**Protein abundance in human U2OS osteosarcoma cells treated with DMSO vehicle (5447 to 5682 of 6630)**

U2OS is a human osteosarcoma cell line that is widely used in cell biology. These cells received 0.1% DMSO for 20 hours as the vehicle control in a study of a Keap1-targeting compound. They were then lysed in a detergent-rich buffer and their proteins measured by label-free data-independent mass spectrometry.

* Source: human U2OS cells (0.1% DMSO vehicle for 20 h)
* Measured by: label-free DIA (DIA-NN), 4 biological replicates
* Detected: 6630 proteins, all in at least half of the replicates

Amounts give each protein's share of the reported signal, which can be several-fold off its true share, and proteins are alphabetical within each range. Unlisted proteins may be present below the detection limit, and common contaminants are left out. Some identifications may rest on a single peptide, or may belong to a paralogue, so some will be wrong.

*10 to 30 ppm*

| gene | protein name |
| --- | --- |
| ABCD1 | ATP-binding cassette sub-family D member 1 |
| ABCD4 | Lysosomal cobalamin transporter ABCD4 |
| ABHD17B | Alpha/beta hydrolase domain-containing protein 17B |
| ACVR1 | Activin receptor type-1 |
| ALKBH4 | Alpha-ketoglutarate-dependent dioxygenase alkB homolog 4 |
| ALKBH8 | tRNA (carboxymethyluridine(34)-5-O)-methyltransferase ALKBH8 |
| AP1S2 | AP-1 complex subunit sigma-2 |
| ASXL2 | Putative Polycomb group protein ASXL2 |
| BMP2K | BMP-2-inducible protein kinase |
| BTD | Biotinidase |
| C1orf50 | Uncharacterized protein C1orf50 |
| CARNMT1 | Carnosine N-methyltransferase |
| CDC26 | Anaphase-promoting complex subunit CDC26 |
| CEP350 | Centrosome-associated protein 350 |
| CFAP36 | Cilia- and flagella-associated protein 36 |
| CHMP4C | Charged multivesicular body protein 4c |
| CLEC2B | C-type lectin domain family 2 member B |
| CLIC2 | Chloride intracellular channel protein 2 |
| CLK3 | Dual specificity protein kinase CLK3 |
| COBLL1 | Cordon-bleu protein-like 1 |
| COL11A1 | Collagen alpha-1(XI) chain |
| COL5A2 | Collagen alpha-2(V) chain |
| CORO1A | Coronin-1A |
| CRTC2 | CREB-regulated transcription coactivator 2 |
| CRYBG3 | Very large A-kinase anchor protein |
| CUL9 | Cullin-9 |
| CYLD | Ubiquitin carboxyl-terminal hydrolase CYLD |
| DCAF6 | DDB1- and CUL4-associated factor 6 |
| DENND4A | C-myc promoter-binding protein |
| DHRS7B | Dehydrogenase/reductase SDR family member 7B |
| DMWD | Dystrophia myotonica WD repeat-containing protein |
| DNAH7 | Dynein axonemal heavy chain 7 |
| DNTTIP1 | Deoxynucleotidyltransferase terminal-interacting protein 1 |
| DTX2 | Probable E3 ubiquitin-protein ligase DTX2 |
| EAPP | E2F-associated phosphoprotein |
| ECSIT | Evolutionarily conserved signaling intermediate in Toll pathway, mitochondrial |
| EEF2K | Eukaryotic elongation factor 2 kinase |
| EIF2AK1 | Eukaryotic translation initiation factor 2-alpha kinase 1 |
| ELOVL7 | Very long chain fatty acid elongase 7 |
| EOGT | EGF domain-specific O-linked N-acetylglucosamine transferase |
| EPB41L1 | Band 4.1-like protein 1 |
| ERVK-21 |  |
| ESPL1 | Separin |
| EXTL2 | Exostosin-like 2 |
| FBLIM1 | Filamin-binding LIM protein 1 |
| FBXL20 | F-box/LRR-repeat protein 20 |
| FBXO45 | F-box/SPRY domain-containing protein 1 |
| FBXW11 | F-box/WD repeat-containing protein 11 |
| FNTA | Protein farnesyltransferase/geranylgeranyltransferase type-1 subunit alpha |
| FOXP1 | Forkhead box protein P1 |
| FRMD5 | FERM domain-containing protein 5 |
| FYCO1 | FYVE and coiled-coil domain-containing protein 1 |
| FZD6 | Frizzled-6 |
| FZD7 | Frizzled-7 |
| GEMIN7 | Gem-associated protein 7 |
| GFPT2 | Glutamine--fructose-6-phosphate aminotransferase [isomerizing] 2 |
| GID8 | Glucose-induced degradation protein 8 homolog |
| GOLM2 | Protein GOLM2 |
| GPSM1 | G-protein-signaling modulator 1 |
| GRB10 | Growth factor receptor-bound protein 10 |
| GZF1 | GDNF-inducible zinc finger protein 1 |
| HMG20B | SWI/SNF-related matrix-associated actin-dependent regulator of chromatin subfamily E member 1-related |
| IGSF8 | Immunoglobulin superfamily member 8 |
| ING3 | Inhibitor of growth protein 3 |
| INO80C | INO80 complex subunit C |
| INPP4A | Inositol polyphosphate-4-phosphatase type I A |
| ISG20L2 | Interferon-stimulated 20 kDa exonuclease-like 2 |
| ITCH | E3 ubiquitin-protein ligase Itchy homolog |
| ITPKC | Inositol-trisphosphate 3-kinase C |
| JAK1 | Tyrosine-protein kinase JAK1 |
| JUN | Transcription factor Jun |
| KCNAB2 | Voltage-gated potassium channel subunit beta-2 |
| KCTD21 | BTB/POZ domain-containing protein KCTD21 |
| KHDC4 | KH homology domain-containing protein 4 |
| LIN54 | Protein lin-54 homolog |
| LPCAT4 | Lysophospholipid acyltransferase LPCAT4 |
| MAK16 | Protein MAK16 homolog |
| MALSU1 | Mitochondrial assembly of ribosomal large subunit protein 1 |
| MAP2K7 | Dual specificity mitogen-activated protein kinase kinase 7 |
| MAPK9 | Mitogen-activated protein kinase 9 |
| METTL2A | tRNA N(3)-cytidine methyltransferase METTL2A |
| MITD1 | MIT domain-containing protein 1 |
| MOXD1 | DBH-like monooxygenase protein 1 |
| MSL1 | Male-specific lethal 1 homolog |
| MTERF3 | Transcription termination factor 3, mitochondrial |
| MTG1 | Mitochondrial ribosome-associated GTPase 1 |
| NBDY | Negative regulator of P-body association |
| NFATC2IP | NFATC2-interacting protein |
| ODR4 | Protein odr-4 homolog |
| ORC1 | Origin recognition complex subunit 1 |
| OSGIN1 | Oxidative stress-induced growth inhibitor 1 |
| PEDS1 | Plasmanylethanolamine desaturase 1 |
| PHLDA3 | Pleckstrin homology-like domain family A member 3 |
| PIP5K1A | Phosphatidylinositol 4-phosphate 5-kinase type-1 alpha |
| PKP4 | Plakophilin-4 |
| PLEKHF1 | Pleckstrin homology domain-containing family F member 1 |
| POMP | Proteasome maturation protein |
| PTCD1 | Pentatricopeptide repeat-containing protein 1, mitochondrial |
| R3HDM1 | R3H domain-containing protein 1 |
| RCE1 | CAAX prenyl protease 2 |
| REPIN1 | DNA-binding protein REPIN1 |
| RIOK2 | Serine/threonine-protein kinase RIO2 |
| RNF169 | E3 ubiquitin-protein ligase RNF169 |
| RNF216 | E3 ubiquitin-protein ligase RNF216 |
| ROR1 | Inactive tyrosine-protein kinase transmembrane receptor ROR1 |
| RP9 | Retinitis pigmentosa 9 protein |
| SAMD1 | Sterile alpha motif domain-containing protein 1 |
| SAMD9 | Sterile alpha motif domain-containing protein 9 |
| SEPSECS | O-phosphoseryl-tRNA(Sec) selenium transferase |
| SETMAR | Histone-lysine N-methyltransferase SETMAR |
| SETX | Probable helicase senataxin |
| SFXN4 | Sideroflexin-4 |
| SHTN1 | Shootin-1 |
| SIK3 | Serine/threonine-protein kinase SIK3 |
| SIL1 | Nucleotide exchange factor SIL1 |
| SIN3B | Paired amphipathic helix protein Sin3b |
| SINHCAF | SIN3-HDAC complex-associated factor |
| SKA1 | SKA complex subunit 1 |
| SMAD4 | Mothers against decapentaplegic homolog 4 |
| SMG7 | Nonsense-mediated mRNA decay factor SMG7 |
| SMYD3 | Histone-lysine N-methyltransferase SMYD3 |
| SPDL1 | Protein Spindly |
| SRSF8 | Serine/arginine-rich splicing factor 8 |
| STAT5B | Signal transducer and activator of transcription 5B |
| STBD1 | Starch-binding domain-containing protein 1 |
| STK11IP | Serine/threonine-protein kinase 11-interacting protein |
| SURF2 | Surfeit locus protein 2 |
| TANGO2 | Transport and Golgi organization protein 2 homolog |
| TBC1D22B | TBC1 domain family member 22B |
| TMEM63A | Mechanosensitive cation channel TMEM63A |
| TOX2 | TOX high mobility group box family member 2 |
| TRAM2 | Translocating chain-associated membrane protein 2 |
| TRIM58 | E3 ubiquitin-protein ligase TRIM58 |
| TULP3 | Tubby-related protein 3 |
| TXNL4A | Thioredoxin-like protein 4A |
| USP9Y | Ubiquitin carboxyl-terminal hydrolase 9Y |
| UTP23 | rRNA-processing protein UTP23 homolog |
| UTP4 | U3 small nucleolar RNA-associated protein 4 homolog |
| VPS26C | Vacuolar protein sorting-associated protein 26C |
| VPS39 | Vam6/Vps39-like protein |
| VTI1A | Vesicle transport through interaction with t-SNAREs homolog 1A |
| WDR3 | WD repeat-containing protein 3 |
| WDR41 | WD repeat-containing protein 41 |
| YPEL5 | Protein yippee-like 5 |
| ZFAND6 | AN1-type zinc finger protein 6 |

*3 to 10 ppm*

| gene | protein |
| --- | --- |
| AGPAT1 | 1-acyl-sn-glycerol-3-phosphate acyltransferase alpha |
| AHDC1 | Transcription factor Gibbin |
| AKAP10 | A-kinase anchor protein 10, mitochondrial |
| AKAP13 | A-kinase anchor protein 13 |
| AP5Z1 | AP-5 complex subunit zeta-1 |
| APC | Adenomatous polyposis coli protein |
| ARF1 | ADP-ribosylation factor 1 |
| ASRGL1 | Isoaspartyl peptidase/L-asparaginase |
| ATP11A | Phospholipid-transporting ATPase IH |
| AUTS2 | Autism susceptibility gene 2 protein |
| BACC1 | BPTF-associated chromatin complex component 1 |
| BCL3 | B-cell lymphoma 3 protein |
| BIN3 | Bridging integrator 3 |
| C2orf76 | UPF0538 protein C2orf76 |
| C6orf47 | Uncharacterized protein C6orf47 |
| CCDC167 | Coiled-coil domain-containing protein 167 |
| CCND2 | G1/S-specific cyclin-D2 |
| CDH11 | Cadherin-11 |
| CENPM | Centromere protein M |
| COQ5 | 2-methoxy-6-polyprenyl-1,4-benzoquinol methylase, mitochondrial |
| CRTC1 | CREB-regulated transcription coactivator 1 |
| CYRIA | CYFIP-related Rac1 interactor A |
| DDHD1 | Phospholipase DDHD1 |
| DDX19B | ATP-dependent RNA helicase DDX19B |
| DIAPH3 | Protein diaphanous homolog 3 |
| DOCK1 | Dedicator of cytokinesis protein 1 |
| DUSP11 | RNA/RNP complex-1-interacting phosphatase |
| EPN2 | Epsin-2 |
| FKBPL | FK506-binding protein-like |
| FOXJ2 | Forkhead box protein J2 |
| GALNT16 | Polypeptide N-acetylgalactosaminyltransferase 16 |
| GTPBP4 | GTP-binding protein 4 |
| HJURP | Holliday junction recognition protein |
| IGFBP2 | Insulin-like growth factor-binding protein 2 |
| IMP4 | U3 small nucleolar ribonucleoprotein protein IMP4 |
| KANSL3 | KAT8 regulatory NSL complex subunit 3 |
| KCNN4 | Intermediate conductance calcium-activated potassium channel protein 4 |
| LDB1 | LIM domain-binding protein 1 |
| LRR1 | Leucine-rich repeat protein 1 |
| MOCOS | Molybdenum cofactor sulfurase |
| NAV3 | Neuron navigator 3 |
| NOL7 | U3 small nucleolar RNA-associated protein NOL7 |
| NR3C1 | Glucocorticoid receptor |
| NSMCE4A | Non-structural maintenance of chromosomes element 4 homolog A |
| NTHL1 | Endonuclease III-like protein 1 |
| PANK2 | Pantothenate kinase 2, mitochondrial |
| PDZD8 | PDZ domain-containing protein 8 |
| PHF1 | PHD finger protein 1 |
| PNMA1 | Paraneoplastic antigen Ma1 |
| POLR3B | DNA-directed RNA polymerase III subunit RPC2 |
| POLR3D | DNA-directed RNA polymerase III subunit RPC4 |
| POM121 | Nuclear envelope pore membrane protein POM 121 |
| PRKAB1 | 5'-AMP-activated protein kinase subunit beta-1 |
| PRR3 | Proline-rich protein 3 |
| PTP4A1 | Protein tyrosine phosphatase type IVA 1 |
| PTPRK | Receptor-type tyrosine-protein phosphatase kappa |
| RALGAPB | Ral GTPase-activating protein subunit beta |
| RAP2C | Ras-related protein Rap-2c |
| RARA | Retinoic acid receptor alpha |
| RFLNB | Refilin-B |
| SELENOM | Selenoprotein M |
| SFI1 | Protein SFI1 homolog |
| SH3BGRL2 | SH3 domain-binding glutamic acid-rich-like protein 2 |
| SKA2 | Spindle and kinetochore-associated protein 2 |
| SLC12A9 | Solute carrier family 12 member 9 |
| SLC25A44 | Solute carrier family 25 member 44 |
| SLC41A3 | Solute carrier family 41 member 3 |
| SLC4A7 | Sodium bicarbonate cotransporter 3 |
| SLC7A6 | Y+L amino acid transporter 2 |
| SNX33 | Sorting nexin-33 |
| SP2 | Transcription factor Sp2 |
| SRCAP | Helicase SRCAP |
| SUPT20H | Transcription factor SPT20 homolog |
| TARBP2 | RISC-loading complex subunit TARBP2 |
| TDRKH | Tudor and KH domain-containing protein |
| TEFM | Transcription elongation factor, mitochondrial |
| TLCD3A | TLC domain-containing protein 3A |
| TNIK | TRAF2 and NCK-interacting protein kinase |
| TNIP1 | TNFAIP3-interacting protein 1 |
| TRIM3 | Tripartite motif-containing protein 3 |
| TSEN34 | tRNA-splicing endonuclease subunit Sen34 |
| TYW3 | tRNA wybutosine-synthesizing protein 3 homolog |
| USP4 | Ubiquitin carboxyl-terminal hydrolase 4 |
| YEATS4 | YEATS domain-containing protein 4 |
| ZCCHC17 | Zinc finger CCHC domain-containing protein 17 |
| ZDHHC4 | Palmitoyltransferase ZDHHC4 |
| ZDHHC5 | Palmitoyltransferase ZDHHC5 |
| ZNF143 | Zinc finger protein 143 |
| ZNF217 | Zinc finger protein 217 |
| ZNF830 | Zinc finger protein 830 |
| ZYG11B | Protein zyg-11 homolog B |